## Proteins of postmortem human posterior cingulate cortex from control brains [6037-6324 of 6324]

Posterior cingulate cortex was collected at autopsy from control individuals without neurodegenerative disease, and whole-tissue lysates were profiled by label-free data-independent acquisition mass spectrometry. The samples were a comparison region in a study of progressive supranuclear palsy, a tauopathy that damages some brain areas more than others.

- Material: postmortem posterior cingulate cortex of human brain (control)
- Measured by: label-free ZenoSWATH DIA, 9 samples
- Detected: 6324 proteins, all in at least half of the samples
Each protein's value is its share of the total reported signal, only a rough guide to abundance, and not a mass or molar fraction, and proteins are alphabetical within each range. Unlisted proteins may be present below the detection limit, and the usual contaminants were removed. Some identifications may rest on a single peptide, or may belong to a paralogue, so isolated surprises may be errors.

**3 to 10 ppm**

| gene | description |
| --- | --- |
| AGA | N(4)-(beta-N-acetylglucosaminyl)-L-asparaginase |
| ARL4C | ADP-ribosylation factor-like protein 4C |
| BET1L | BET1-like protein |
| BMP2K | BMP-2-inducible protein kinase |
| C5orf22 | UPF0489 protein C5orf22 |
| CASP9 | Caspase-9 |
| CFI | Complement factor I |
| CLGN | Calmegin |
| COG3 | Conserved oligomeric Golgi complex subunit 3 |
| CTDSP1 | Carboxy-terminal domain RNA polymerase II polypeptide A small phosphatase 1 |
| DCAF6 | DDB1- and CUL4-associated factor 6 |
| DUS2 | tRNA-dihydrouridine(20) synthase [NAD(P)+]-like |
| ENC1 | Ectoderm-neural cortex protein 1 |
| EXOSC4 | Exosome complex component RRP41 |
| FBXO6 | F-box only protein 6 |
| GALNT17 | Polypeptide N-acetylgalactosaminyltransferase 17 |
| GBP2 | Guanylate-binding protein 2 |
| GCHFR | GTP cyclohydrolase 1 feedback regulatory protein |
| GPRIN3 | G protein-regulated inducer of neurite outgrowth 3 |
| IFI27L2 | Interferon alpha-inducible protein 27-like protein 2 |
| IGHV3-9 | Immunoglobulin heavy variable 3-9 |
| IGKV1-5 | Immunoglobulin kappa variable 1-5 |
| JPH3 | Junctophilin-3 |
| KRR1 | KRR1 small subunit processome component homolog |
| LAGE3 | EKC/KEOPS complex subunit LAGE3 |
| LIPT2 | Octanoyl-[acyl-carrier-protein]:protein N-octanoyltransferase LIPT2, mitochondrial |
| METTL3 | N(6)-adenosine-methyltransferase catalytic subunit METTL3 |
| MIB1 | E3 ubiquitin-protein ligase MIB1 |
| NEURL4 | Neuralized-like protein 4 |
| NKIRAS2 | NF-kappa-B inhibitor-interacting Ras-like protein 2 |
| NOMO3/NOMO2 | BOS complex subunit NOMO3 |
| NUP58 | Nucleoporin p58/p45 |
| PDS5A | Sister chromatid cohesion protein PDS5 homolog A |
| PHF6 | PHD finger protein 6 |
| PHIP | PH-interacting protein |
| PIK3IP1 | Phosphoinositide-3-kinase-interacting protein 1 |
| PNMA6F | Paraneoplastic antigen Ma6F |
| PPP4R2 | Serine/threonine-protein phosphatase 4 regulatory subunit 2 |
| PTN | Pleiotrophin |
| RAB3IP | Rab-3A-interacting protein |
| RAI14 | Ankycorbin |
| RALGPS1 | Ras-specific guanine nucleotide-releasing factor RalGPS1 |
| RAVER1 | Ribonucleoprotein PTB-binding 1 |
| RC3H2 | Roquin-2 |
| SAP30BP | SAP30-binding protein |
| SARAF | Store-operated calcium entry-associated regulatory factor |
| SEZ6 | Seizure protein 6 homolog |
| SH3RF1 | E3 ubiquitin-protein ligase SH3RF1 |
| SIPA1L2 | Signal-induced proliferation-associated 1-like protein 2 |
| SLC19A1 | Reduced folate transporter |
| SLCO3A1 | Solute carrier organic anion transporter family member 3A1 |
| SMCHD1 | Structural maintenance of chromosomes flexible hinge domain-containing protein 1 |
| SPAG1 | Sperm-associated antigen 1 |
| SPHKAP | A-kinase anchor protein SPHKAP |
| SRGAP1 | SLIT-ROBO Rho GTPase-activating protein 1 |
| TM6SF1 | Transmembrane 6 superfamily member 1 |
| TMEM266 | Transmembrane protein 266 |
| TPM2 | Tropomyosin beta chain |
| UNC5D | Netrin receptor UNC5D |
| UPRT | Uracil phosphoribosyltransferase homolog |
| ZBTB16 | Zinc finger and BTB domain-containing protein 16 |
| ZEB2 | Zinc finger E-box-binding homeobox 2 |

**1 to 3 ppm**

| gene name | name |
| --- | --- |
| AAR2 | Protein AAR2 homolog |
| ADI1 | Acireductone dioxygenase |
| AFAP1 | Actin filament-associated protein 1 |
| AIFM2 | Ferroptosis suppressor protein 1 |
| AKAP11 | A-kinase anchor protein 11 |
| ALG1 | Chitobiosyldiphosphodolichol beta-mannosyltransferase |
| ALG3 | Dol-P-Man:Man(5)GlcNAc(2)-PP-Dol alpha-1,3-mannosyltransferase |
| ANTXR1 | Anthrax toxin receptor 1 |
| AP5M1 | AP-5 complex subunit mu-1 |
| ARFRP1 | ADP-ribosylation factor-related protein 1 |
| ARG1 | Arginase-1 |
| ARHGAP18 | Rho GTPase-activating protein 18 |
| ARRDC1 | Arrestin domain-containing protein 1 |
| ATG101 | Autophagy-related protein 101 |
| ATP11B | Phospholipid-transporting ATPase IF |
| BOP1 | Ribosome biogenesis protein BOP1 |
| BTAF1 | TATA-binding protein-associated factor 172 |
| BTBD2 | BTB/POZ domain-containing protein 2 |
| BYSL | Bystin |
| C3orf38 | Uncharacterized protein C3orf38 |
| C6orf89 | Bombesin receptor-activated protein C6orf89 |
| CALCOCO2 | Calcium-binding and coiled-coil domain-containing protein 2 |
| CCDC43 | Coiled-coil domain-containing protein 43 |
| CDH7 | Cadherin-7 |
| CDK5R2 | Cyclin-dependent kinase 5 activator 2 |
| CFHR1 | Complement factor H-related protein 1 |
| CLIC2 | Chloride intracellular channel protein 2 |
| COLEC12 | Collectin-12 |
| CPLX3 | Complexin-3 |
| CREG2 | Protein CREG2 |
| CRLF3 | Cytokine receptor-like factor 3 |
| CTDP1 | RNA polymerase II subunit A C-terminal domain phosphatase |
| CTSC | Dipeptidyl peptidase 1 |
| CTU2 | Cytoplasmic tRNA 2-thiolation protein 2 |
| CUEDC2 | CUE domain-containing protein 2 |
| CUL7 | Cullin-7 |
| CYP20A1 | Cytochrome P450 20A1 |
| DCAF11 | DDB1- and CUL4-associated factor 11 |
| DDX50 | ATP-dependent RNA helicase DDX50 |
| DENND6B | Protein DENND6B |
| DENR | Density-regulated protein |
| DHX38 | Pre-mRNA-splicing factor ATP-dependent RNA helicase PRP16 |
| DICER1 | Endoribonuclease Dicer |
| DISP2 | Protein dispatched homolog 2 |
| DKK2 | Dickkopf-related protein 2 |
| DMRTA2 | Doublesex- and mab-3-related transcription factor A2 |
| DNAAF9 | Dynein axonemal assembly factor 9 |
| DOCK2 | Dedicator of cytokinesis protein 2 |
| DPH1 | 2-(3-amino-3-carboxypropyl)histidine synthase subunit 1 |
| DVL1/DVL1P1 | Segment polarity protein dishevelled homolog DVL-1 |
| DVL3 | Segment polarity protein dishevelled homolog DVL-3 |
| ECHDC3 | Enoyl-CoA hydratase domain-containing protein 3, mitochondrial |
| ECM1 | Extracellular matrix protein 1 |
| ELAC2 | Zinc phosphodiesterase ELAC protein 2 |
| ERAP2 | Endoplasmic reticulum aminopeptidase 2 |
| ETNK1 | Ethanolamine kinase 1 |
| EXOSC9 | Exosome complex component RRP45 |
| FAM124A | Protein FAM124A |
| FAM135B | Protein FAM135B |
| FAM210B | Protein FAM210B, mitochondrial |
| FAM98C | Protein FAM98C |
| FAS | Tumor necrosis factor receptor superfamily member 6 |
| FBXL8 | F-box/LRR-repeat protein 8 |
| FHL5 | Four and a half LIM domains protein 5 |
| FIP1L1 | Pre-mRNA 3'-end-processing factor FIP1 |
| FKRP | Ribitol 5-phosphate transferase FKRP |
| FUCA2 | Plasma alpha-L-fucosidase |
| GALNT1 | Polypeptide N-acetylgalactosaminyltransferase 1 |
| GLDN | Gliomedin |
| GNE | Bifunctional UDP-N-acetylglucosamine 2-epimerase/N-acetylmannosamine kinase |
| GPR180 | Integral membrane protein GPR180 |
| GTF2A1 | Transcription initiation factor IIA subunit 1 |
| GTF2F2 | General transcription factor IIF subunit 2 |
| GTF3C5 | General transcription factor 3C polypeptide 5 |
| HEATR6 | HEAT repeat-containing protein 6 |
| HIGD1A | HIG1 domain family member 1A, mitochondrial |
| HLA-DPA1 | HLA class II histocompatibility antigen, DP alpha 1 chain |
| HOMER3 | Homer protein homolog 3 |
| HRG | Histidine-rich glycoprotein |
| HRH1 | Histamine H1 receptor |
| HSD17B7 | 3-keto-steroid reductase/17-beta-hydroxysteroid dehydrogenase 7 |
| IFI30 | Gamma-interferon-inducible lysosomal thiol reductase |
| INPP5E | Phosphatidylinositol polyphosphate 5-phosphatase type IV |
| IRS1 | Insulin receptor substrate 1 |
| ITGAX | Integrin alpha-X |
| JCHAIN | Immunoglobulin J chain |
| KCNK4 | Potassium channel subfamily K member 4 |
| KCNMB4 | Calcium-activated potassium channel subunit beta-4 |
| KCTD2 | BTB/POZ domain-containing protein KCTD2 |
| KDM3B | Lysine-specific demethylase 3B |
| KIF3C | Kinesin-like protein KIF3C |
| KLHL4 | Kelch-like protein 4 |
| LGALS9 | Galectin-9 |
| LGMN | Legumain |
| LPA | Apolipoprotein(a) |
| LRRFIP1 | Leucine-rich repeat flightless-interacting protein 1 |
| LRWD1 | Leucine-rich repeat and WD repeat-containing protein 1 |
| MAPK12 | Mitogen-activated protein kinase 12 |
| MAPK4 | Mitogen-activated protein kinase 4 |
| MEF2C | Myocyte-specific enhancer factor 2C |
| MIB2 | E3 ubiquitin-protein ligase MIB2 |
| MICALL1 | MICAL-like protein 1 |
| MKLN1 | Muskelin |
| MKNK1 | MAP kinase-interacting serine/threonine-protein kinase 1 |
| MKRN1 | E3 ubiquitin-protein ligase makorin-1 |
| MKRN2 | E3 ubiquitin-protein ligase makorin-2 |
| MPG | DNA-3-methyladenine glycosylase |
| MPP3 | MAGUK p55 subfamily member 3 |
| MRPL10 | Large ribosomal subunit protein uL10m |
| MRPL28 | Large ribosomal subunit protein bL28m |
| MRPL43 | Large ribosomal subunit protein mL43 |
| MRPS12 | Small ribosomal subunit protein uS12m |
| MRTFA | Myocardin-related transcription factor A |
| MSH3 | DNA mismatch repair protein Msh3 |
| MTSS1 | Protein MTSS 1 |
| NDP | Norrin |
| NDUFV3 | NADH dehydrogenase [ubiquinone] flavoprotein 3, mitochondrial |
| NEXN | Nexilin |
| NIP7 | 60S ribosome subunit biogenesis protein NIP7 homolog |
| NOTCH3 | Neurogenic locus notch homolog protein 3 |
| NPL | N-acetylneuraminate lyase |
| NR3C1 | Glucocorticoid receptor |
| NRIP2 | Nuclear receptor-interacting protein 2 |
| NSG1 | Neuronal vesicle trafficking-associated protein 1 |
| NTHL1 | Endonuclease III-like protein 1 |
| NUCB1 | Nucleobindin-1 |
| NYAP2 | Neuronal tyrosine-phosphorylated phosphoinositide-3-kinase adapter 2 |
| ORC4 | Origin recognition complex subunit 4 |
| OSGEPL1 | tRNA N6-adenosine threonylcarbamoyltransferase, mitochondrial |
| PAPLN | Papilin |
| PAPOLA | Poly(A) polymerase alpha |
| PARVB | Beta-parvin |
| PCID2 | PCI domain-containing protein 2 |
| PDCD5 | Programmed cell death protein 5 |
| PDIA5 | Protein disulfide-isomerase A5 |
| PEX1 | Peroxisomal ATPase PEX1 |
| PEX7 | Peroxisomal targeting signal 2 receptor |
| PLAUR | Urokinase plasminogen activator surface receptor |
| PLOD1 | Procollagen-lysine,2-oxoglutarate 5-dioxygenase 1 |
| PM20D2 | Xaa-Arg dipeptidase |
| PNKP | Bifunctional polynucleotide phosphatase/kinase |
| POGLUT3 | Protein O-glucosyltransferase 3 |
| PON1 | Serum paraoxonase/arylesterase 1 |
| PPP1R10 | Serine/threonine-protein phosphatase 1 regulatory subunit 10 |
| PSMG3 | Proteasome assembly chaperone 3 |
| PTPN13 | Tyrosine-protein phosphatase non-receptor type 13 |
| PTPN4 | Tyrosine-protein phosphatase non-receptor type 4 |
| QSOX2 | Sulfhydryl oxidase 2 |
| RANBP10 | Ran-binding protein 10 |
| RAPGEF3 | Rap guanine nucleotide exchange factor 3 |
| RARS2 | Probable arginine--tRNA ligase, mitochondrial |
| RBPJ | Recombining binding protein suppressor of hairless |
| RCCD1 | RCC1 domain-containing protein 1 |
| RELL1 | RELT-like protein 1 |
| RNASE4 | Ribonuclease 4 |
| RNF146 | E3 ubiquitin-protein ligase RNF146 |
| RPAP1 | RNA polymerase II-associated protein 1 |
| RPL29 | Large ribosomal subunit protein eL29 |
| RPRD2 | Regulation of nuclear pre-mRNA domain-containing protein 2 |
| S100A2 | Protein S100-A2 |
| SATB2 | DNA-binding protein SATB2 |
| SESN3 | Sestrin-3 |
| SGK2 | Serine/threonine-protein kinase Sgk2 |
| SLAIN1 | SLAIN motif-containing protein 1 |
| SLC31A1 | High affinity copper uptake protein 1 |
| SLC35F1 | Solute carrier family 35 member F1 |
| SLC36A1 | Proton-coupled amino acid transporter 1 |
| SLC5A5 | Sodium/iodide cotransporter |
| SLC6A13 | Sodium- and chloride-dependent GABA transporter 2 |
| SLCO2B1 | Solute carrier organic anion transporter family member 2B1 |
| SLFN5 | Schlafen family member 5 |
| SLIT2 | Slit homolog 2 protein |
| SMAD3 | Mothers against decapentaplegic homolog 3 |
| SMIM12 | Small integral membrane protein 12 |
| SPOCK3 | Testican-3 |
| SRSF9 | Serine/arginine-rich splicing factor 9 |
| STARD5 | StAR-related lipid transfer protein 5 |
| TAF9B | Transcription initiation factor TFIID subunit 9B |
| TDRD7 | Tudor domain-containing protein 7 |
| TFE3 | Transcription factor E3 |
| TGOLN2 | Trans-Golgi network integral membrane protein 2 |
| TM9SF1 | Transmembrane 9 superfamily member 1 |
| TMEM231 | Transmembrane protein 231 |
| TMEM235 | Transmembrane protein 235 |
| TMEM41B | Transmembrane protein 41B |
| TMPRSS5 | Transmembrane protease serine 5 |
| TMT1B | Thiol S-methyltransferase TMT1B |
| TNK2 | Activated CDC42 kinase 1 |
| TOX2 | TOX high mobility group box family member 2 |
| TPH2 | Tryptophan 5-hydroxylase 2 |
| TRIM26 | Tripartite motif-containing protein 26 |
| TRIM4 | E3 ubiquitin-protein ligase TRIM4 |
| TRMT61B | tRNA (adenine(58)-N(1))-methyltransferase, mitochondrial |
| TRPM4 | Transient receptor potential cation channel subfamily M member 4 |
| TTC9 | Tetratricopeptide repeat protein 9A |
| TTC9B | Tetratricopeptide repeat protein 9B |
| TUBGCP6 | Gamma-tubulin complex component 6 |
| UNC93B1 | Protein unc-93 homolog B1 |
| USP12 | Ubiquitin carboxyl-terminal hydrolase 12 |
| VANGL2 | Vang-like protein 2 |
| VCAM1 | Vascular cell adhesion protein 1 |
| XPO5 | Exportin-5 |
| XRN1 | 5'-3' exoribonuclease 1 |
| YBX1 | Y-box-binding protein 1 |
| YBX3 | Y-box-binding protein 3 |
| ZC3H18 | Zinc finger CCCH domain-containing protein 18 |
| ZC3HC1 | Zinc finger C3HC-type protein 1 |
| ZNF483 | Zinc finger protein 483 |
| ZSWIM8 | Zinc finger SWIM domain-containing protein 8 |

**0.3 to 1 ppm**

| symbol | description |
| --- | --- |
| C1orf21 | Uncharacterized protein C1orf21 |
| IL16 | Pro-interleukin-16 |
| LAS1L | Ribosomal biogenesis protein LAS1L |
| METTL2B | tRNA N(3)-cytidine methyltransferase METTL2B |
| MRPL49 | Large ribosomal subunit protein mL49 |
| MTUS1 | Microtubule-associated tumor suppressor 1 |
| PDPN | Podoplanin |
| PHC2 | Polyhomeotic-like protein 2 |
| PLEKHM3 | Pleckstrin homology domain-containing family M member 3 |
| PXMP2 | Peroxisomal membrane protein 2 |
| RPS4Y1 | Small ribosomal subunit protein eS4, Y isoform 1 |
| SPRED3 | Sprouty-related, EVH1 domain-containing protein 3 |
| SYNE3 | Nesprin-3 |
| THBS4 | Thrombospondin-4 |
| TNFSF13 | Tumor necrosis factor ligand superfamily member 13 |
| URGCP | Up-regulator of cell proliferation |
| ZFYVE19 | Abscission/NoCut checkpoint regulator |